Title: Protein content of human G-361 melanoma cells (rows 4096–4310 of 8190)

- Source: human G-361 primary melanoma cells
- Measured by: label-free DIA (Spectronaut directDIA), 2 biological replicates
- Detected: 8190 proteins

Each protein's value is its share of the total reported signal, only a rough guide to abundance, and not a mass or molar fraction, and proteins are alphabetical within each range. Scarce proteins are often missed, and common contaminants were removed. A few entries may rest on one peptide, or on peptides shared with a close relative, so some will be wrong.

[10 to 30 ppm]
- Phosphatidylserine lipase ABHD16A (ABHD16A) [O95870]
- Acyl-CoA dehydrogenase family member 11 (ACAD11) [Q709F0]
- Acyl-CoA-binding domain-containing protein 5 (ACBD5) [Q5T8D3]
- Adenosine kinase (ADK) [P55263]
- Arf-GAP with GTPase, ANK repeat and PH domain-containing protein 1 (AGAP1) [Q9UPQ3]
- Protein ELYS (AHCTF1) [Q8WYP5]
- Ferroptosis suppressor protein 1 (AIFM2) [Q9BRQ8]
- A-kinase anchor protein 1, mitochondrial (AKAP1) [Q92667]
- A-kinase anchor protein 13 (AKAP13) [Q12802]
- Retinaldehyde dehydrogenase 3 (ALDH1A3) [P47895]
- Dol-P-Man:Man(5)GlcNAc(2)-PP-Dol alpha-1,3-mannosyltransferase (ALG3) [Q92685]
- AT-rich interactive domain-containing protein 1B (ARID1B) [Q8NFD5]
- Damage-control phosphatase ARMT1 (ARMT1) [Q9H993]
- Arf-GAP with SH3 domain, ANK repeat and PH domain-containing protein 1 (ASAP1) [Q9ULH1]
- Cysteine protease ATG4B (ATG4B) [Q9Y4P1]
- Atlastin-2 (ATL2) [Q8NHH9]
- Renin receptor (ATP6AP2) [O75787]
- BAG family molecular chaperone regulator 5 (BAG5) [Q9UL15]
- Bcl-2 homologous antagonist/killer (BAK1) [Q16611]
- Breast cancer anti-estrogen resistance protein 1 (BCAR1) [P56945]
- B-cell CLL/lymphoma 7 protein family member B (BCL7B) [Q9BQE9]
- Biogenesis of lysosome-related organelles complex 1 subunit 3 (BLOC1S3) [Q6QNY0]
- Protein C19orf12 (C19orf12) [Q9NSK7]
- F-actin-uncapping protein LRRC16A (CARMIL1) [Q5VZK9]
- Caveolae-associated protein 1 (CAVIN1) [Q6NZI2]
- E3 ubiquitin-protein ligase Hakai (CBLL1) [Q75N03]
- Chromobox protein homolog 1 (CBX1) [P83916]
- E3 SUMO-protein ligase CBX4 (CBX4) [O00257]
- Thyroid transcription factor 1-associated protein 26 (CCDC59) [Q9P031]
- Centriolar coiled-coil protein of 110 kDa (CCP110) [O43303]
- CD9 antigen (CD9) [P21926]
- Pre-mRNA-processing factor 17 (CDC40) [O60508]
- CDKN2AIP N-terminal-like protein (CDKN2AIPNL) [Q96HQ2]
- CUGBP Elav-like family member 2 (CELF2) [O95319]
- Centrosomal protein of 170 kDa protein B (CEP170B) [Q9Y4F5]
- Ceramide synthase 2 (CERS2) [Q96G23]
- Chromodomain-helicase-DNA-binding protein 1-like (CHD1L) [Q86WJ1]
- Protein Churchill (CHURC1) [Q8WUH1]
- Chloride intracellular channel protein 6 (CLIC6) [Q96NY7]
- Citramalyl-CoA lyase, mitochondrial (CLYBL) [Q8N0X4]
- Collagen alpha-1(XI) chain (COL11A1) [P12107]
- Collagen alpha-2(IV) chain (COL4A2) [P08572]
- Collagen alpha-3(V) chain (COL5A3) [P25940]
- COMM domain-containing protein 2 (COMMD2) [Q86X83]
- COMM domain-containing protein 3 (COMMD3) [Q9UBI1]
- COMM domain-containing protein 5 (COMMD5) [Q9GZQ3]
- 2-methoxy-6-polyprenyl-1,4-benzoquinol methylase, mitochondrial (COQ5) [Q5HYK3]
- Cytochrome c oxidase assembly protein COX11, mitochondrial (COX11) [Q9Y6N1]
- Protein CREG1 (CREG1) [O75629]
- Lambda-crystallin homolog (CRYL1) [Q9Y2S2]
- DDB1- and CUL4-associated factor 6 (DCAF6) [Q58WW2]
- L-xylulose reductase (DCXR) [Q7Z4W1]
- Putative hydrolase DDAH2 (DDAH2) [O95865]
- ATP-dependent RNA helicase DDX50 (DDX50) [Q9BQ39]
- Decreased expression in renal and prostate cancer protein (DERPC) [P0CG12]
- Deoxyhypusine hydroxylase (DOHH) [Q9BU89]
- Diphthamide biosynthesis protein 3 (DPH3) [Q96FX2]
- Histone-lysine N-methyltransferase EHMT2 (EHMT2) [Q96KQ7]
- Eukaryotic translation initiation factor 2D (EIF2D) [P41214]
- EARP and GARP complex-interacting protein 1 (EIPR1) [Q53HC9]
- Elongin-A (ELOA) [Q14241]
- Epsin-1 (EPN1) [Q9Y6I3]
- General transcription and DNA repair factor IIH helicase subunit XPD (ERCC2) [P18074]
- Fanconi anemia group I protein (FANCI) [Q9NVI1]
- Prolyl endopeptidase FAP (FAP) [Q12884]
- N-acetylgalactosamine-6-sulfatase (GALNS) [P34059]
- Growth hormone-inducible transmembrane protein (GHITM) [Q9H3K2]
- Bifunctional UDP-N-acetylglucosamine 2-epimerase/N-acetylmannosamine kinase (GNE) [Q9Y223]
- Golgin subfamily A member 5 (GOLGA5) [Q8TBA6]
- Golgi reassembly-stacking protein 1 (GORASP1) [Q9BQQ3]
- G patch domain-containing protein 11 (GPATCH11) [Q8N954]
- GRIP1-associated protein 1 (GRIPAP1) [Q4V328]
- Glutathione S-transferase Mu 4 (GSTM4) [Q03013]
- Transcription initiation factor IIA subunit 2 (GTF2A2) [P52657]
- Histone deacetylase 4 (HDAC4) [P56524]
- 5'-deoxynucleotidase HDDC2 (HDDC2) [Q7Z4H3]
- Haloacid dehalogenase-like hydrolase domain-containing protein 2 (HDHD2) [Q9H0R4]
- HEAT repeat-containing protein 6 (HEATR6) [Q6AI08]
- Histone PARylation factor 1 (HPF1) [Q9NWY4]
- Pro-interleukin-16 (IL16) [Q14005]
- Integrator complex subunit 11 (INTS11) [Q5TA45]
- Integrator complex subunit 9 (INTS9) [Q9NV88]
- Inositol 1,4,5-trisphosphate-gated calcium channel ITPR3 (ITPR3) [Q14573]
- Junctophilin-2 (JPH2) [Q9BR39]
- Keratinocyte-associated transmembrane protein 2 (KCT2) [Q8NC54]
- Lysine-specific demethylase 5C (KDM5C) [P41229]
- Kin of IRRE-like protein 1 (KIRREL1) [Q96J84]
- EKC/KEOPS complex subunit LAGE3 (LAGE3) [Q14657]
- Lysocardiolipin acyltransferase 1 (LCLAT1) [Q6UWP7]
- Galectin-related protein (LGALSL) [Q3ZCW2]
- Lipase maturation factor 2 (LMF2) [Q9BU23]
- Complex III assembly factor LYRM7 (LYRM7) [Q5U5X0]
- Melanoma-associated antigen 6 (MAGEA6) [P43360]
- Microtubule-associated protein 1B (MAP1B) [P46821]
- MAP kinase-activated protein kinase 2 (MAPKAPK2) [P49137]
- Methionine--tRNA ligase, mitochondrial (MARS2) [Q96GW9]
- Mini-chromosome maintenance complex-binding protein (MCMBP) [Q9BTE3]
- NADP-dependent malic enzyme (ME1) [P48163]
- Mediator of RNA polymerase II transcription subunit 16 (MED16) [Q9Y2X0]
- Mediator of RNA polymerase II transcription subunit 17 (MED17) [Q9NVC6]
- Mediator of RNA polymerase II transcription subunit 24 (MED24) [O75448]
- E3 ubiquitin-protein ligase makorin-1 (MKRN1) [Q9UHC7]
- Protein ENL (MLLT1) [Q03111]
- MOB kinase activator 2 (MOB2) [Q70IA6]
- Methionyl-tRNA formyltransferase, mitochondrial (MTFMT) [Q96DP5]
- Maturin (MTURN) [Q8N3F0]
- Metaxin-3 (MTX3) [Q5HYI7]
- Myeloid-associated differentiation marker (MYADM) [Q96S97]
- Neurochondrin (NCDN) [Q9UBB6]
- Nuclear receptor corepressor 1 (NCOR1) [O75376]
- NEDD4 family-interacting protein 1 (NDFIP1) [Q9BT67]
- Neurofilament light polypeptide (NEFL) [P07196]
- Serine/threonine-protein kinase Nek7 (NEK7) [Q8TDX7]
- NK-tumor recognition protein (NKTR) [P30414]
- NOP protein chaperone 1 (NOPCHAP1) [Q8N5I9]
- Cytosolic purine 5'-nucleotidase (NT5C2) [P49902]
- Protein N-terminal asparagine amidohydrolase (NTAN1) [Q96AB6]
- NEDD8 ultimate buster 1 (NUB1) [Q9Y5A7]
- ADP-ribose glycohydrolase OARD1 (OARD1) [Q9Y530]
- 2'-5'-oligoadenylate synthase 1 (OAS1) [P00973]
- Origin recognition complex subunit 2 (ORC2) [Q13416]
- Origin recognition complex subunit 4 (ORC4) [O43929]
- P2X purinoceptor 4 (P2RX4) [Q99571]
- Pantothenate kinase 2, mitochondrial (PANK2) [Q9BZ23]
- Beta-parvin (PARVB) [Q9HBI1]
- Poly(rC)-binding protein 4 (PCBP4) [P57723]
- Peroxisomal ATPase PEX1 (PEX1) [O43933]
- Peroxisomal ATPase PEX6 (PEX6) [Q13608]
- Phosphoglucomutase-like protein 5 (PGM5) [Q15124]
- PHD finger protein 23 (PHF23) [Q9BUL5]
- Phosphatidylinositol 4-kinase alpha (PI4KA) [P42356]
- GPI-anchor transamidase component PIGT (PIGT) [Q969N2]
- Pleckstrin homology domain-containing family F member 2 (PLEKHF2) [Q9H8W4]
- Patatin-like phospholipase domain-containing protein 6 (PNPLA6) [Q8IY17]
- Protein O-glucosyltransferase 3 (POGLUT3) [Q7Z4H8]
- DNA polymerase delta subunit 2 (POLD2) [P49005]
- Ribonuclease P protein subunit p29 (POP4) [O95707]
- Periphilin-1 (PPHLN1) [Q8NEY8]
- Peptidyl-prolyl cis-trans isomerase C (PPIC) [P45877]
- Protein phosphatase 1 regulatory subunit 12C (PPP1R12C) [Q9BZL4]
- Protein phosphatase 1 regulatory subunit 21 (PPP1R21) [Q6ZMI0]
- Protein kinase C iota type (PRKCI) [P41743]
- Serine/threonine-protein kinase D1 (PRKD1) [Q15139]
- Mitochondrial ribonuclease P catalytic subunit (PRORP) [O15091]
- Pentatricopeptide repeat-containing protein 1, mitochondrial (PTCD1) [O75127]
- Receptor-type tyrosine-protein phosphatase delta (PTPRD) [P23468]
- Ras-related protein Rab-4B (RAB4B) [P61018]
- Geranylgeranyl transferase type-2 subunit beta (RABGGTB) [P53611]
- Rac GTPase-activating protein 1 (RACGAP1) [Q9H0H5]
- RAF proto-oncogene serine/threonine-protein kinase (RAF1) [P04049]
- Ankycorbin (RAI14) [Q9P0K7]
- Ran-binding protein 9 (RANBP9) [Q96S59]
- Rap1 GTPase-GDP dissociation stimulator 1 (RAP1GDS1) [P52306]
- Ras-associated and pleckstrin homology domains-containing protein 1 (RAPH1) [Q70E73]
- RNA-binding protein with multiple splicing (RBPMS) [Q93062]
- Retinol dehydrogenase 13 (RDH13) [Q8NBN7]
- DNA-binding protein RFX5 (RFX5) [P48382]
- Telomere-associated protein RIF1 (RIF1) [Q5UIP0]
- Ras and Rab interactor 1 (RIN1) [Q13671]
- Ribosomal RNA processing protein 36 homolog (RRP36) [Q96EU6]
- Arginine/serine-rich coiled-coil protein 2 (RSRC2) [Q7L4I2]
- Protein sel-1 homolog 1 (SEL1L) [Q9UBV2]
- Septin-4 (SEPTIN4) [O43236]
- Splicing factor, suppressor of white-apricot homolog (SFSWAP) [Q12872]
- Sedoheptulokinase (SHPK) [Q9UHJ6]
- Nucleotide exchange factor SIL1 (SIL1) [Q9H173]
- Monocarboxylate transporter 1 (SLC16A1) [P53985]
- Mitochondrial outer membrane protein SLC25A46 (SLC25A46) [Q96AG3]
- Solute carrier family 49 member 4 (SLC49A4) [Q96SL1]
- Anion exchange protein 2 (SLC4A2) [P04920]
- Mothers against decapentaplegic homolog 4 (SMAD4) [Q13485]
- SWI/SNF-related matrix-associated actin-dependent regulator of chromatin subfamily D member 1 (SMARCD1) [Q96GM5]
- Small integral membrane protein 7 (SMIM7) [Q9BQ49]
- Sortilin (SORT1) [Q99523]
- Sperm-associated antigen 7 (SPAG7) [O75391]
- Spermatogenesis-associated serine-rich protein 2 (SPATS2) [Q86XZ4]
- SPATS2-like protein (SPATS2L) [Q9NUQ6]
- Sulfiredoxin-1 (SRXN1) [Q9BYN0]
- Double-stranded RNA-binding protein Staufen homolog 2 (STAU2) [Q9NUL3]
- Serine/threonine-protein kinase 38 (STK38) [Q15208]
- Syntaxin-4 (STX4) [Q12846]
- Formylglycine-generating enzyme (SUMF1) [Q8NBK3]
- Transcription initiation factor TFIID subunit 7 (TAF7) [Q15545]
- TBC1 domain family member 22A (TBC1D22A) [Q8WUA7]
- TBC1 domain family member 2B (TBC1D2B) [Q9UPU7]
- V-type proton ATPase 116 kDa subunit a 3 (TCIRG1) [Q13488]
- Transcriptional enhancer factor TEF-1 (TEAD1) [P28347]
- Transcription factor AP-2-beta (TFAP2B) [Q92481]
- Dimethyladenosine transferase 2, mitochondrial (TFB2M) [Q9H5Q4]
- Alpha-globin transcription factor CP2 (TFCP2) [Q12800]
- THO complex subunit 7 (THOC7) [Q6I9Y2]
- Mitochondrial import inner membrane translocase subunit Tim17-B (TIMM17B) [O60830]
- Transmembrane protein 164 (TMEM164) [Q5U3C3]
- Transmembrane protein 59 (TMEM59) [Q9BXS4]
- Trimethyllysine dioxygenase, mitochondrial (TMLHE) [Q9NVH6]
- Transmembrane and ubiquitin-like domain-containing protein 1 (TMUB1) [Q9BVT8]
- EKC/KEOPS complex subunit TPRKB (TPRKB) [Q9Y3C4]
- TNF receptor-associated factor 2 (TRAF2) [Q12933]
- Trafficking protein particle complex subunit 12 (TRAPPC12) [Q8WVT3]
- Trafficking protein particle complex subunit 13 (TRAPPC13) [A5PLN9]
- Tetratricopeptide repeat protein 9C (TTC9C) [Q8N5M4]
- Gamma-tubulin complex component 2 (TUBGCP2) [Q9BSJ2]
- Thymidine phosphorylase (TYMP) [P19971]
- NEDD8-conjugating enzyme UBE2F (UBE2F) [Q969M7]
- Protein unc-119 homolog B (UNC119B) [A6NIH7]
- Vacuolar protein sorting-associated protein 26B (VPS26B) [Q4G0F5]
- Vacuolar protein-sorting-associated protein 36 (VPS36) [Q86VN1]
- WD repeat and HMG-box DNA-binding protein 1 (WDHD1) [O75717]
- WD repeat-containing protein 7 (WDR7) [Q9Y4E6]
- Protein Wnt-5a (WNT5A) [P41221]
- Pre-mRNA-splicing regulator WTAP (WTAP) [Q15007]
- E3 ubiquitin-protein ligase XIAP (XIAP) [P98170]
- 5'-3' exoribonuclease 1 (XRN1) [Q8IZH2]
- Zinc finger CCHC domain-containing protein 3 (ZCCHC3) [Q9NUD5]
- AN1-type zinc finger protein 1 (ZFAND1) [Q8TCF1]